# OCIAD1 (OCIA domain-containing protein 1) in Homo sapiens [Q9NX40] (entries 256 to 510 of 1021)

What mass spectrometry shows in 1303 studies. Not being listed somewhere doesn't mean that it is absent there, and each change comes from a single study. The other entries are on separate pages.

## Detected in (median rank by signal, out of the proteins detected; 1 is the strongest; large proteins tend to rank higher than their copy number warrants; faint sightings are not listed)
- NB4 cells	#1300 of 4900 (2 studies, 1200 to 1300)
- hippocampal graft (Homo sapiens with Mus musculus)	#1600 of 7600 (1 study)
- SK-MEL-239 cells	#1200 of 4700 (1 study)
- peripheral blood leukemia cells	#1400 of 5600 (3 studies, 1300 to 1600)
- bone marrow	#1100 of 3800 (2 studies, 960 to 1300)
- colon organoids	#1300 of 5400 (2 studies, 990 to 1700)
- Ewing sarcoma cells	#1600 of 7300 (1 study)
- HCT116 cells	#1300 of 5100 (34 studies, middle half 960 to 1600)
- SIG-M5 cells	#1400 of 5800 (1 study)
- hepatocyte spheroids	#1000 of 3200 (3 studies, 1000 to 1400)
- peripheral blood AML blasts	#1400 of 5500 (1 study)
- HEL92.1.7 cells	#1400 of 5800 (1 study)
- Calu-3 cells (Homo sapiens with Severe acute respiratory syndrome coronavirus 2)	#1600 of 7400 (4 studies, 600 to 2200)
- head and neck squamous cell carcinoma tumor	#1800 of 9200 (1 study)
- kidney	#1000 of 3200 (7 studies, 690 to 1300)
- cerebral cortex	#1400 of 5500 (5 studies, 1100 to 1900)
- chronic lymphocytic leukemia cells	#1100 of 3800 (3 studies, 1000 to 1900)
- pancreatic tumor epithelium	#1000 of 3200 (1 study)
- A549 cells (Homo sapiens with Influenza A virus)	#1600 of 7100 (4 studies, 940 to 2200)
- breast tumor	#1200 of 4100 (7 studies, 180 to 1600)
- MV4-11 cells	#1500 of 6300 (6 studies, 960 to 1800)
- type 2 skeletal muscle fibers	#810 of 1900 (1 study)
- cultured cancer cells	#1700 of 8300 (1 study)
- bronchial epithelial cells (Homo sapiens with Severe acute respiratory syndrome coronavirus 2)	#1400 of 5400 (1 study)
- HT-29 cells	#1600 of 7500 (5 studies, 1000 to 4200)
- A431 cells	#1500 of 6200 (4 studies, 910 to 2800)
- WM239A cells	#1600 of 7200 (1 study)
- brain endothelial cells	#1700 of 8500 (1 study)
- patient-derived tumoroids	#1500 of 6600 (1 study)
- aortic endothelial cells	#1500 of 6100 (2 studies)
- pheochromocytoma cells	#1100 of 3600 (1 study)
- Mast97 cells	#1800 of 8700 (1 study)
- internal thoracic artery endothelial cells	#1000 of 3000 (1 study)
- enteroids	#1500 of 6300 (1 study)
- HCC1937 cells	#1200 of 4100 (1 study)
- VM-Cub-1 cells	#930 of 2400 (1 study)
- neural progenitor cells	#1500 of 6500 (4 studies, 1200 to 1800)
- T47D cells	#1200 of 3800 (7 studies, 840 to 3200)
- AGS cells	#1400 of 5300 (3 studies, 1200 to 1700)
- stem cell-derived cerebral organoids	#1400 of 5600 (1 study)
- KG-1a cells	#1500 of 6000 (1 study)
- honeycomb cyst airway	#1100 of 3500 (1 study)
- OKF6/TERT1 cells	#1200 of 4100 (1 study)
- iPSC-derived astrocytes	#1600 of 6800 (4 studies, 1200 to 2100)
- N/TERT keratinocytes	#1300 of 4700 (1 study)
- umbilical vein endothelial cells	#1400 of 5400 (5 studies, 1200 to 1900)
- H9 embryonic stem cells	#1300 of 4600 (1 study)
- pluripotent stem cells	#1400 of 5600 (1 study)
- skeletal muscle	#1000 of 2700 (11 studies, middle half 960 to 1400)
- CD34+ bone marrow cells	#1200 of 4100 (1 study)
- anterior lens capsule	#1400 of 5500 (1 study)
- Huh1 cells	#1500 of 5900 (2 studies, 1100 to 1900)
- Flp-In 293 cells	#1700 of 7700 (1 study)
- HEK293 Flp-In cells	#1800 of 8400 (1 study)
- SW1463 cells	#1800 of 8600 (1 study)
- SNU-387 cells	#1500 of 6300 (2 studies, 910 to 2200)
- SH-SY5Y cells	#1700 of 7300 (14 studies, middle half 1400 to 2400)
- SK-N-BE(2)-C cells	#1300 of 4700 (1 study)
- colon	#1300 of 4400 (7 studies, 1100 to 1800)
- iPSC-derived midbrain dopaminergic neurons	#1600 of 6800 (2 studies, 1300 to 1900)
- LN-229 cells	#1000 of 2900 (1 study)
- hepatocyte-like cells	#1100 of 3300 (1 study)
- MM.1S cells	#1500 of 5600 (8 studies, middle half 1300 to 2200)
- type 1 skeletal muscle fibers	#850 of 1900 (1 study)
- BPH1 cells	#780 of 1600 (1 study)
- BLM cells	#1700 of 7700 (1 study)
- right ventricle myocardium	#1000 of 2600 (1 study)
- premotor cortex	#1200 of 3700 (1 study)
- OECM-1 cells	#1600 of 6700 (1 study)
- stem cell-derived cardiomyocyte aggregates	#1300 of 4000 (1 study)
- prefrontal cortex	#1400 of 5000 (2 studies, 780 to 2000)
- podocytes	#1100 of 2900 (1 study)
- cholangiocytes	#1700 of 7500 (1 study)
- limbal epithelial stem cells	#1300 of 4100 (1 study)
- HUVEC	#1600 of 6300 (6 studies, 1000 to 1900)
- testis	#1500 of 5700 (1 study)
- glioblastoma cells	#1400 of 5000 (6 studies, 740 to 2700)
- aortic smooth muscle cells	#1500 of 5300 (1 study)
- MDA-MB-415 cells	#1300 of 4000 (1 study)
- HFFF2 cells (Homo sapiens with Human betaherpesvirus 5)	#1700 of 6800 (1 study)
- retina	#1300 of 4100 (2 studies, 840 to 1800)
- Jurkat cells	#1600 of 6500 (15 studies, middle half 1300 to 2000)
- LUHMES cells	#1400 of 4700 (2 studies)
- A549-hACE2 cells	#1700 of 6700 (1 study)
- EA.hy926 cells	#1800 of 7900 (2 studies, 1500 to 2100)
- intestine	#950 of 2200 (1 study)
- Caco-2 cells (Homo sapiens with Severe acute respiratory syndrome coronavirus 2)	#1500 of 5100 (4 studies, 900 to 1500)
- NCI-H1568 cells	#1700 of 7200 (1 study)
- SK-MEL-147 cells	#1800 of 8000 (1 study)
- esophagus	#1400 of 4600 (4 studies, 1000 to 1500)
- mesenchymal stem cells	#1400 of 4800 (4 studies, 670 to 3300)
- pancreatic stroma	#1500 of 5300 (1 study)
- tumor pericytes	#1500 of 5600 (1 study)
- brain organoids (Homo sapiens with Oropouche virus)	#1500 of 5200 (1 study)
- entorhinal cortex	#1400 of 4800 (1 study)
- Caco-2 cells	#1400 of 4900 (6 studies, 490 to 4300)
- A2780 cells	#1600 of 6100 (4 studies, 510 to 1900)
- cerebral organoids	#1600 of 5700 (8 studies, middle half 1400 to 2400)
- prostate cancer organoids	#1700 of 7100 (1 study)
- pancreas	#1400 of 4500 (5 studies, 1300 to 1800)
- bone marrow mesenchymal stem cells	#1500 of 5500 (2 studies, 1400 to 1700)
- HFF-1 cells	#1400 of 4700 (4 studies, 1300 to 1700)
- HT-1080 cells	#1700 of 6600 (4 studies, 980 to 2100)
- lentoid bodies	#1900 of 8700 (1 study)
- lung microvascular endothelial cells	#1400 of 4600 (1 study)
- dermal fibroblasts	#1500 of 5300 (10 studies, middle half 1400 to 2200)
- craniopharyngioma	#1300 of 3600 (1 study)
- hippocampus	#1400 of 4100 (4 studies, 1000 to 1700)
- hepatic progenitor cells	#1200 of 3400 (1 study)
- hTERT-BJ-5ta fibroblasts	#1000 of 2300 (1 study)
- U2OS cells	#1500 of 4800 (20 studies, middle half 1200 to 1800)
- SK-N-SH cells (Homo sapiens with West Nile virus)	#1200 of 3200 (1 study)
- Capan-2 cells	#1000 of 2400 (3 studies, 940 to 1200)
- adipocytes	#1300 of 3700 (2 studies, 1200 to 1300)
- CD4+ T cells	#1500 of 5200 (4 studies, 660 to 1800)
- amygdala	#870 of 1700 (1 study)
- SF188 cells	#1100 of 2800 (1 study)
- A549 cells (Homo sapiens with Human adenovirus C serotype 5)	#1600 of 5600 (1 study)
- brain microvascular endothelial cells	#1500 of 4900 (5 studies, 1100 to 2700)
- cultured adipocytes	#1600 of 6000 (1 study)
- KCNR cells	#2000 of 8700 (1 study)
- HepG2 cells	#1700 of 6200 (19 studies, middle half 1200 to 2800)
- CaOV3 cells	#1500 of 5000 (1 study)
- induced regulatory T cells	#1300 of 3500 (1 study)
- A549-hACE2 cells (Homo sapiens with Severe acute respiratory syndrome coronavirus 2)	#1700 of 6700 (1 study)
- iPSC-derived retinal pigment epithelium	#1800 of 7600 (1 study)
- pancreatic ductal adenocarcinoma xenograft (Homo sapiens with Mus musculus)	#1100 of 2800 (1 study)
- SK-N-SH cells (Homo sapiens with Japanese encephalitis virus)	#1200 of 3200 (1 study)
- Huh7 cells (Homo sapiens with MERS coronavirus)	#1800 of 6900 (1 study)
- RKO cells	#1600 of 5600 (8 studies, middle half 1300 to 2000)
- SD-1 cells	#1600 of 5700 (1 study)
- subcutaneous adipose tissue	#1300 of 3900 (3 studies, 820 to 1400)
- T-REx-293 cells	#1800 of 7100 (2 studies, 1600 to 2000)
- bronchial epithelial cells (Homo sapiens with Severe acute respiratory syndrome-related coronavirus)	#1600 of 5400 (1 study)
- 293T cells	#1600 of 5400 (2 studies, 1400 to 1800)
- osteoblasts	#1800 of 7100 (1 study)
- H1688 cells	#1000 of 2200 (1 study)
- rectal cancer	#1400 of 4000 (1 study)
- OCI-AML2 cells	#1600 of 5200 (2 studies, 1500 to 1600)
- intrahepatic cholangiocarcinoma cell lines	#1100 of 2700 (1 study)
- BJ-5ta cells	#1700 of 6400 (1 study)
- A375 cells	#1700 of 6000 (13 studies, middle half 1400 to 1900)
- UPMM2 cells	#1200 of 3000 (1 study)
- kidney tubular epithelial cells	#2100 of 9200 (1 study)
- Huh7 cells	#1800 of 7300 (10 studies, middle half 1100 to 2000)
- patient-derived glioblastoma cells	#1400 of 4100 (1 study)
- OMM2.5 cells	#1300 of 3400 (1 study)
- MDA-MB-231 cells	#1500 of 4700 (32 studies, middle half 1200 to 1800)
- DAOY cells	#1700 of 5900 (2 studies, 1600 to 1700)
- gingival fibroblasts (Homo sapiens with Human alphaherpesvirus 1)	#1600 of 5200 (1 study)
- C-28/I2 cells	#1400 of 3800 (1 study)
- lung tumor	#1500 of 4700 (5 studies, 1300 to 2200)
- ARPE-19 cells	#1800 of 6600 (2 studies, 1300 to 2300)
- MIA PaCa-2 cells	#1700 of 5600 (10 studies, middle half 1300 to 2500)
- small airway	#1100 of 2600 (1 study)
- CD8+ T cells	#1200 of 2800 (2 studies, 720 to 1600)
- hematopoietic stem cells	#1300 of 3500 (1 study)
- Ramos cells	#1500 of 4500 (5 studies, 1100 to 2800)
- A549-ACE2 cells (Homo sapiens with Severe acute respiratory syndrome-related coronavirus)	#1700 of 5700 (1 study)
- myotubes	#1400 of 3700 (2 studies, 1100 to 1600)
- OCI-AML5 cells	#1700 of 5900 (1 study)
- OCI-AML3 cells	#1500 of 4300 (3 studies, 1000 to 1700)
- HEK293T cells	#1700 of 5700 (36 studies, middle half 1300 to 2100)
- MOLT-4 cells	#1700 of 5600 (2 studies, 1500 to 1800)
- peripheral blood mononuclear cells	#1800 of 6100 (4 studies, 950 to 2700)
- epiretinal membrane	#760 of 1200 (1 study)
- Huh7 cells (Homo sapiens with Severe acute respiratory syndrome coronavirus 2)	#1700 of 5900 (2 studies, 1500 to 2000)
- Huh7 cells (Homo sapiens with SARS coronavirus)	#1800 of 6500 (1 study)
- lung	#1400 of 4000 (8 studies, middle half 1400 to 1800)
- PSN1 cells	#2100 of 8900 (1 study)
- PeTa cells	#1400 of 3700 (1 study)
- ascending colon	#1100 of 2300 (1 study)
- HLE-B3 cells	#1500 of 4600 (1 study)
- HaCaT cells (Homo sapiens with Human alphaherpesvirus 1)	#1700 of 5800 (1 study)
- epidermal keratinocytes	#1300 of 3400 (2 studies, 1200 to 1400)
- perirhinal cortex	#1600 of 4900 (1 study)
- THP-1 cells (Homo sapiens with Mycobacterium marinum)	#1300 of 3100 (1 study)
- intestinal organoid monolayers (Homo sapiens with microbial community)	#1800 of 6300 (1 study)
- liver microtissues	#830 of 1300 (1 study)
- HFFF2 cells	#1900 of 6700 (1 study)
- CD4+CCR6+ T cells	#1600 of 5000 (1 study)
- germinal vesicle oocytes	#1800 of 6000 (1 study)
- brainstem organoids	#1300 of 3000 (1 study)
- iPSC-derived skeletal muscle cells	#790 of 1200 (1 study)
- CD8+ T cell clones	#1200 of 2800 (1 study)
- SUM159PT cells	#1700 of 5600 (5 studies, 1400 to 4100)
- PL45 cells	#1200 of 2500 (1 study)
- liver metastasis	#1900 of 7000 (1 study)
- trophoblast stem cells	#1700 of 5200 (2 studies, 1100 to 2300)
- bladder cancer cell lines	#1600 of 4900 (1 study)
- platelets	#1400 of 3500 (4 studies, 730 to 1600)
- OE19 cells	#1300 of 3200 (1 study)
- A549-ACE2 cells	#1800 of 5700 (3 studies, 1700 to 2300)
- pluripotent stem cell-derived neurons	#1500 of 4100 (1 study)
- MRC-5 cells (Homo sapiens with Simian adenovirus Y25 with Severe acute respiratory syndrome coronavirus 2)	#1800 of 5900 (1 study)
- MO3.13 cells	#1300 of 3200 (1 study)
- A-498 cells	#1700 of 5300 (2 studies, 1600 to 1800)
- monocytes	#1500 of 3900 (1 study)
- naive T cells	#1700 of 5400 (1 study)
- MDA-MB-436 cells	#950 of 1600 (1 study)
- breast cell lines	#1100 of 2300 (1 study)
- KG-1 cells	#1800 of 6000 (1 study)
- DLD-1 cells	#1500 of 4200 (8 studies, middle half 1400 to 1700)
- intracellular in epithelial cells (Pseudomonas aeruginosa with Homo sapiens)	#1500 of 4200 (1 study)
- RERF-LC-KJ cells	#1300 of 3300 (1 study)
- iPS cells	#1500 of 3800 (4 studies, 990 to 1800)
- melanoma tumor	#1200 of 2700 (1 study)
- C1R cells	#1100 of 2200 (1 study)
- cartilage chondrocytes	#1300 of 3100 (1 study)
- memory T cells	#1800 of 5500 (1 study)
- dermal lymphatic endothelial cells	#1600 of 4600 (1 study)
- A1847 cells	#1600 of 4400 (1 study)
- NB1 cells	#2200 of 8300 (2 studies, 1600 to 2700)
- high-grade glioma	#1600 of 4600 (1 study)
- macrophages	#1400 of 3600 (2 studies, 880 to 2000)
- GP2d cells	#1900 of 6200 (1 study)
- organotypic epidermis	#2000 of 6700 (1 study)
- iPSC-derived midbrain progenitor cells	#1900 of 6700 (1 study)
- RS4;11 cells	#1800 of 5800 (1 study)
- embryoid bodies	#2000 of 7200 (1 study)
- pancreatic neuroendocrine neoplasm	#2000 of 7000 (1 study)
- H292 cells	#990 of 1700 (1 study)
- Ewing sarcoma xenograft tumors (Homo sapiens with Mus musculus)	#1800 of 5600 (1 study)
- SK-BR-3 cells	#1600 of 4500 (2 studies, 1500 to 1800)
- A549 cells (Homo sapiens with Influenza B virus)	#1800 of 5300 (1 study)
- paraganglioma	#1400 of 3500 (1 study)
- 143B cells	#1600 of 4500 (1 study)
- urinary bladder	#1700 of 4600 (1 study)
- LPS141 cells	#2000 of 6600 (1 study)
- cardiac fibroblasts	#1400 of 3200 (2 studies, 1100 to 1700)
- A549 cells (Homo sapiens with Severe acute respiratory syndrome coronavirus 2)	#1600 of 4100 (4 studies, 910 to 1600)
- transplanted colon organoids	#1700 of 4700 (1 study)
- LNCaP-abl cells	#1100 of 1900 (1 study)
- luminal progenitor cells	#1900 of 5800 (1 study)
- UT-7 cells	#1900 of 5900 (1 study)
- cancer cell lines	#2100 of 6900 (2 studies, 710 to 3400)
- HPAF-II cells	#1300 of 2700 (3 studies, 1100 to 2100)
- SCC13 cells	#1600 of 4400 (1 study)
- CA1 region of hippocampus	#1800 of 5300 (1 study)
- brain	#1700 of 4700 (5 studies, 520 to 2600)
- LS174T cells	#1700 of 4700 (2 studies, 1700 to 1800)
- A549-ACE2 cells (Homo sapiens with Severe acute respiratory syndrome coronavirus 2)	#1900 of 5700 (3 studies, 1700 to 2300)
- SEM cells	#2200 of 8100 (1 study)
- SCaBER cells	#1800 of 5400 (1 study)
- HMy2.C1R cells	#2200 of 7700 (1 study)
- NCI-H292 cells	#1100 of 2000 (1 study)
- H1975 cells	#1400 of 3000 (1 study)
- NCI-H1975 cells	#2200 of 7900 (1 study)
- T cells	#1600 of 3900 (6 studies, 1000 to 1900)
- UM-UC-3 cells	#1600 of 4100 (2 studies, 1200 to 2100)
- thoracic aorta	#2100 of 6800 (1 study)
- T24 cells	#1900 of 5700 (3 studies, 1700 to 2000)
- KM12 cells	#1900 of 5500 (2 studies, 1500 to 2300)
- prostate tumor orthograft (Homo sapiens with Mus musculus)	#1400 of 3000 (1 study)
- MRC-5 cells	#1800 of 4700 (2 studies, 1700 to 1800)